## Scaf11, SR-related CTD-associated factor 11, Mus musculus

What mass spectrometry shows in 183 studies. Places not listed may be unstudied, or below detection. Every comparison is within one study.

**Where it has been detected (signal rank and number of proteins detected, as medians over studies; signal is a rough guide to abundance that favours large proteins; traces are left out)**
hepatoma cells: no. 490 of 8600 (1 study)
MH22a cells: no. 560 of 6300 (1 study)
induced regulatory T cells: no. 520 of 3800 (1 study)
lymph node T cells: no. 1000 of 7000 (1 study)
Th17 cells: no. 990 of 6000 (1 study)
ML-1 cells: no. 1300 of 7000 (1 study)
Th2 cells: no. 1400 of 7200 (2 studies, 1200 to 1600)
spinal cord neural stem cells: no. 1200 of 5400 (1 study)
B cells: no. 1300 of 6000 (3 studies, 1200 to 1800)
microglia: no. 1400 of 6300 (3 studies, 1400 to 2200)
Pfa1 cells: no. 1200 of 4100 (1 study)
posterior presomitic mesoderm: no. 1600 of 7400 (1 study)
intestinal crypts: no. 1200 of 4100 (1 study)
mIMCD-3 cells: no. 1400 of 4700 (1 study)
pancreatic cancer cells: no. 1700 of 7100 (1 study)
LLC cells: no. 1600 of 5500 (1 study)
CD8+ T cells: no. 1800 of 6800 (7 studies, 1600 to 2700)
anterior presomitic mesoderm: no. 2000 of 7500 (1 study)
pluripotent stem cells: no. 1900 of 7000 (1 study)
somites: no. 2000 of 7500 (1 study)
kidney medullary cells: no. 1500 of 4200 (1 study)
CD4+ T cells: no. 2000 of 7100 (6 studies, 1600 to 3500)
spleen B cells: no. 1800 of 5900 (2 studies)
NIH-3T3 cells: no. 1700 of 5400 (2 studies, 1400 to 2100)
C2C12 cells: no. 2000 of 7200 (1 study)
blood progenitor cells: no. 2200 of 8300 (1 study)
peritoneal exudate cells: no. 1700 of 4700 (1 study)
marginal zone B cells: no. 1700 of 4900 (1 study)
splenic marginal zone B cells: no. 1800 of 4900 (1 study)
bone marrow inflammatory monocytes: no. 2100 of 6700 (1 study)
forebrain: no. 2200 of 7600 (1 study)
head: no. 2000 of 5800 (1 study)
activated B cells: no. 2400 of 7800 (2 studies, 1900 to 2800)
cortical astrocytes: no. 2200 of 6500 (1 study)
CGR8 cells: no. 2100 of 6000 (1 study)
embryonic fibroblasts: no. 2200 of 6500 (10 studies, middle half 1800 to 2700)
Ba/F3 cells: no. 2100 of 5700 (1 study)
skin fibroblasts: no. 2100 of 5400 (1 study)
fibroblasts: no. 2300 of 6400 (2 studies, 1500 to 3000)
Hepa 1-6 cells: no. 1900 of 4500 (1 study)
B16 cells: no. 2200 of 5600 (1 study)
bone marrow monocytes: no. 1900 of 4100 (1 study)
NSC-34 cells: no. 2500 of 6300 (1 study)
primary myoblasts: no. 2200 of 5000 (2 studies, 2100 to 2400)
embryo: no. 2400 of 5700 (1 study)
embryonic stem cells: no. 2200 of 4900 (13 studies, middle half 1800 to 2500)
spinal cord stem cell cultures: no. 2200 of 4900 (1 study)
bone marrow-derived macrophages: no. 2700 of 7100 (2 studies, 2100 to 3300)
pre-B cells: no. 1800 of 3100 (1 study)
preCFU-E bone marrow progenitors: no. 2200 of 4400 (1 study)
AML cells: no. 2400 of 5600 (1 study)
IMG microglial cells: no. 2900 of 7700 (2 studies, 2500 to 3200)
lung fibroblasts: no. 2800 of 7100 (1 study)
T cells: no. 2400 of 5100 (2 studies, 2000 to 2700)
N9 microglia: no. 2700 of 6300 (1 study)
cytotoxic T cells: no. 2800 of 6600 (5 studies, 2300 to 3200)
RAW264.7 cells: no. 1800 of 2800 (1 study)
femur: no. 2800 of 6200 (1 study)
AML12 cells: no. 2200 of 3900 (2 studies, 2000 to 2400)
mast cells: no. 2900 of 6600 (1 study)
small intestine: no. 2600 of 5200 (1 study)
cancer-associated fibroblasts: no. 2700 of 5500 (1 study)
spermatogonia: no. 2500 of 4600 (1 study)
liver sinusoidal endothelial cells: no. 3000 of 6500 (1 study)
spleen: no. 3300 of 7500 (5 studies, 1400 to 3900)
neocortex: no. 2700 of 5100 (1 study)
hepatocytes: no. 3200 of 7100 (2 studies, 3000 to 3400)
lineage-negative bone marrow cells: no. 2400 of 4000 (1 study)
preMegE bone marrow progenitors: no. 2500 of 4200 (1 study)
astrocytes: no. 3100 of 6200 (1 study)
naive CD8+ T cells: no. 2700 of 4700 (2 studies, 2400 to 2900)
BV-2 cells: no. 3300 of 7100 (2 studies, 2400 to 4200)
MIN6 cells: no. 3600 of 8300 (1 study)
pelvis: no. 3100 of 6100 (1 study)
glomeruli: no. 3900 of 9700 (1 study)
Hoxb8 progenitor cells: no. 2800 of 4800 (1 study)
bEnd.3 cells: no. 3100 of 5600 (1 study)
peritoneal mast cells: no. 2900 of 4700 (1 study)
forearm bone: no. 3300 of 6400 (1 study)
thymus: no. 3800 of 8000 (1 study)
gastruloids: no. 3000 of 5000 (1 study)
iKras PDAC cells: no. 3100 of 5100 (1 study)
podocytes: no. 3700 of 7400 (1 study)
kidney glomerulus: no. 4000 of 8800 (1 study)
mini-oocytes: no. 3400 of 6000 (1 study)
liver: no. 3400 of 6200 (18 studies, middle half 3100 to 4000)
bone marrow neutrophils: no. 2800 of 4200 (1 study)
bone marrow: no. 3800 of 7600 (2 studies, 3700 to 3900)
nucleus pulposus: no. 2900 of 4300 (1 study)
glomerulus: no. 3800 of 7400 (2 studies, 3500 to 4100)
lung: no. 3600 of 6300 (8 studies, middle half 2700 to 4300)
kidney: no. 3800 of 6800 (5 studies, 3000 to 4800)
neural progenitor cells: no. 3600 of 6300 (1 study)
large intestine: no. 3900 of 7300 (1 study)
hematopoietic progenitor cells: no. 3800 of 6600 (1 study)
pancreatic epithelial cells: no. 3500 of 5400 (1 study)
LM3 cells: no. 3700 of 5800 (1 study)
splenic red pulp macrophages: no. 3900 of 6400 (1 study)
brain: no. 4600 of 8800 (2 studies, 4200 to 5000)
intestine: no. 4400 of 7800 (2 studies, 3200 to 5500)
intestinal epithelial cells: no. 4200 of 7300 (1 study)
testis: no. 4900 of 9600 (2 studies, 4400 to 5300)
kidney tubules: no. 3900 of 6100 (2 studies, 3700 to 4100)
cortical neurons: no. 4700 of 8600 (1 study)
cerebellum: no. 4200 of 6900 (1 study)
pancreatic islets: no. 3900 of 5900 (3 studies, 2700 to 5600)
colon: no. 4500 of 7500 (1 study)
primary neurons: no. 5100 of 9200 (1 study)
cerebral cortex: no. 4900 of 8600 (1 study)
peritoneal macrophages: no. 4400 of 6800 (1 study)
cultured microglia: no. 4600 of 7000 (1 study)
pancreas: no. 5000 of 7900 (1 study)
heart: no. 4500 of 6500 (3 studies, 2100 to 4900)
brain endothelial cells: no. 4900 of 7200 (1 study)

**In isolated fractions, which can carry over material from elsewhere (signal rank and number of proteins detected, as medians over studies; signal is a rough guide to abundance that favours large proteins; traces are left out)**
C2C12 cells, nucleus: no. 300 of 5800 (1 study)
embryonic fibroblasts, chromatin gradient fraction 2: no. 340 of 1900 (1 study)
pluripotent stem cells, chromatin: no. 670 of 5600 (1 study)
early differentiated embryonic stem cells, chromatin: no. 690 of 4200 (1 study)
embryonic stem cells, chromatin: no. 640 of 3500 (5 studies, 200 to 1100)
forebrain excitatory neurons, nucleus: no. 560 of 2100 (1 study)
embryonic stem cells, nucleus: no. 860 of 4900 (2 studies, 600 to 1100)
iKras PDAC cells, RNA-bound proteins (OOPS interface): no. 580 of 2200 (1 study)
embryonic stem cells, nuclear extract: no. 910 of 3800 (1 study)
epiblast stem cells, chromatin: no. 960 of 4000 (1 study)

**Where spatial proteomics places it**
nucleus, including nuclear pore complex: cortical neurons
nuclear pore complex/nuclear: primary neurons

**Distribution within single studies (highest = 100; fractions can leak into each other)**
microglia 100, BV-2 cells 24, cultured microglia 16
small intestine 100, liver 65, kidney 64, large intestine 61, down to brain 34

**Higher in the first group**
anti-CD40 (40 h) vs naive — B cells purified from lymph nodes of adult C57BL/6 mice — 1.5× (n=3)
medium from Atg7 knockout adipocytes vs medium from wild type adipocytes, both on high-fat diet — medium conditioned for 24 h by gonadal white adipose tissue adipocytes from high-fat-diet-fed mice — 1.7× (n=4)
wild-type Citrobacter rodentium infection vs uninfected — intestinal epithelial cells isolated from the colon of mice — 2× (n=2)

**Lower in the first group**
interferon gamma vs untreated — cultured Kras-driven mouse cancer cells (PMXS vector control line) — 1.4× (n=3)
NMDA-induced chemical LTD vs untreated — primary cortical neurons cultured from E16.5 C57BL/6 mouse embryos — 1.4× (n=4)
day 4 neutrophils vs day 0 progenitors, control cells — neutrophils differentiated from mouse Hoxb8 cells for 4 days vs mouse Hoxb8 cell-derived progenitors, before differentiation — 2.7× (n=3)
4 weeks vs 1 week of age — kidney of C57BL/6J mice — 1.5× (n=10)
E15.5 vs E14 — neocortex lysate of CD-1 mice — 1.5× (n=3)
postnatal day 10 vs day 5 — oocytes isolated from mouse ovaries — 1.6× (n=6)
beta-cell Vps41 knockout vs floxed control — pancreatic islets of female mice — 2.3× (n=3)

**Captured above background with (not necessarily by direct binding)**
pSer2-RNAPII pull-down vs IgG control — anti-pSer2-RNAPII immunoprecipitates from mouse embryonic fibroblasts vs anti-IgG control immunoprecipitates from mouse embryonic fibroblasts — quantified only in pSer2-RNAPII IP (n=3)
EED pull-down from wild-type vs Eed knockout cells — anti-EED pull-downs from mouse trophoblast stem cells — 3.2× (n=3)

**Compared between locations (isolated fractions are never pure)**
BFP-positive vs reporter-negative cells — FACS-sorted cells from mouse embryonic stem cell-derived gastruloids — 1.6× lower (n=3)
lung vs liver, ZT7 — Mus musculus nuclear extract — 1.8× lower (n=3)
sorted mast cells vs total peritoneal exudate cells — Mus musculus — 2× lower (n=6)

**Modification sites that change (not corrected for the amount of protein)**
S1129 phosphorylation (E9PZM7): ruxolitinib and EPO vs EPO alone, wild-type JAK2 — mouse Ba/F3 pro-B cells expressing JAK2 — 2.2× lower (n=4)
S1144 phosphorylation (E9PZM7): high KCl (56 mM, 5 min) vs low KCl (5.6 mM, 5 min) — cultured hippocampal neurons from mouse embryos (DIV21) — 1.7× higher (n=4)
S1187 phosphorylation (E9PZM7): HBSS starvation (1 h) vs fed DMEM, in ULK1-re-expressing cells — ULK1/ULK2 double knockout mouse embryonic fibroblasts — 3.6× lower (n=5)
S1187 phosphorylation (E9PZM7): etoposide (0.5 µM, 4 h) vs untreated — mouse embryonic stem cells grown in SILAC medium — 2.2× lower (n=2)
S1452 phosphorylation (E9PZM7): HBSS starvation (1 h) vs fed DMEM, in ULK1-re-expressing cells — ULK1/ULK2 double knockout mouse embryonic fibroblasts — 2.5× lower (n=5)
S410 phosphorylation (E9PZM7): ruxolitinib and EPO vs EPO alone, wild-type JAK2 — mouse Ba/F3 pro-B cells expressing JAK2 — 1.6× higher (n=4)
S498 phosphorylation (E9PZM7): 72 h of epiblast-like cell induction vs untreated — mouse embryonic stem cells (E14TG2a) differentiated towards epiblast-like cells — 2.8× higher (n=4)
S502 phosphorylation (E9PZM7): 72 h of epiblast-like cell induction vs untreated — mouse embryonic stem cells (E14TG2a) differentiated towards epiblast-like cells — 2.8× higher (n=4)
S529 phosphorylation (Q9CSS1): 32 °C vs 37 °C, both in 350 mOsm/l medium — quiescent primary lung fibroblasts from mice, grown to confluence in culture — 1.5× higher (n=2)
S572 phosphorylation (E9PZM7): 72 h of epiblast-like cell induction vs untreated — mouse embryonic stem cells (E14TG2a) differentiated towards epiblast-like cells — 2.7× higher (n=4)
S59 phosphorylation (Q9CSS1): 32 °C vs 37 °C, both in 350 mOsm/l medium — quiescent primary lung fibroblasts from mice, grown to confluence in culture — 1.5× higher (n=2)
S704 phosphorylation (E9PZM7): quizartinib (24 h) vs untreated — mouse Ba/F3 cells expressing FLT3-ITD with the insertion in the juxtamembrane domain — 1.7× lower (n=4)
S716 phosphorylation (E9PZM7): Ybx1 shRNA knockdown vs non-targeting shRNA — mouse Ba/F3 pro-B cells expressing JAK2 V617F — quantified only in shNT control (n=4)
S821 phosphorylation (E9PZM7): antimycin A vs untreated, both insulin-stimulated — mouse 3T3-L1 adipocytes differentiated in culture — 1.6× higher (n=4)
S821 phosphorylation (E9PZM7): JAK2 V617F vs wild-type JAK2, both untreated — mouse Ba/F3 pro-B cells expressing JAK2 — 2× lower (n=4)
S821 phosphorylation (E9PZM7): Ybx1 shRNA knockdown vs non-targeting shRNA — mouse Ba/F3 pro-B cells expressing JAK2 V617F — 2× lower (n=4)
S827 phosphorylation (E9PZM7): JAK2 V617F vs wild-type JAK2, both untreated — mouse Ba/F3 pro-B cells expressing JAK2 — 2.2× lower (n=4)
S827 phosphorylation (E9PZM7): EPO vs untreated, wild-type JAK2 — mouse Ba/F3 pro-B cells expressing JAK2 — 1.8× lower (n=4)
S827 phosphorylation (E9PZM7): Ybx1 shRNA knockdown vs non-targeting shRNA — mouse Ba/F3 pro-B cells expressing JAK2 V617F — 2× lower (n=4)
S841 phosphorylation (E9PZM7): dexamethasone vs untreated, both unstimulated — mouse 3T3-L1 adipocytes differentiated in culture — 33× lower (n=4)
S841 phosphorylation (E9PZM7): MEK inhibitor vs DMSO — mouse Ba/F3 pro-B cells expressing JAK2 V617F — quantified only in MEK inhibitor (n=4)
S843 phosphorylation (E9PZM7): JAK2 V617F vs wild-type JAK2, both untreated — mouse Ba/F3 pro-B cells expressing JAK2 — 26× higher (n=4)
S843 phosphorylation (E9PZM7): EPO vs untreated, wild-type JAK2 — mouse Ba/F3 pro-B cells expressing JAK2 — 19× higher (n=4)
S843 phosphorylation (E9PZM7): MEK inhibitor vs DMSO — mouse Ba/F3 pro-B cells expressing JAK2 V617F — 2.1× higher (n=4)
S855 phosphorylation (E9PZM7): JAK2 V617F vs wild-type JAK2, both untreated — mouse Ba/F3 pro-B cells expressing JAK2 — 1.9× higher (n=4)
S855 phosphorylation (E9PZM7): EPO vs untreated, wild-type JAK2 — mouse Ba/F3 pro-B cells expressing JAK2 — 1.8× higher (n=4)
S857 phosphorylation (E9PZM7): ruxolitinib and EPO vs EPO alone, wild-type JAK2 — mouse Ba/F3 pro-B cells expressing JAK2 — 1.5× higher (n=4)
S905 phosphorylation (E9PZM7): EPO vs untreated, wild-type JAK2 — mouse Ba/F3 pro-B cells expressing JAK2 — quantified only in WT EPO (n=4)
T1456 phosphorylation (E9PZM7): EPO vs untreated, wild-type JAK2 — mouse Ba/F3 pro-B cells expressing JAK2 — quantified only in WT untreated (n=4)
T501 phosphorylation (E9PZM7): dexamethasone vs untreated, both insulin-stimulated — mouse 3T3-L1 adipocytes differentiated in culture — 3.4× lower (n=4)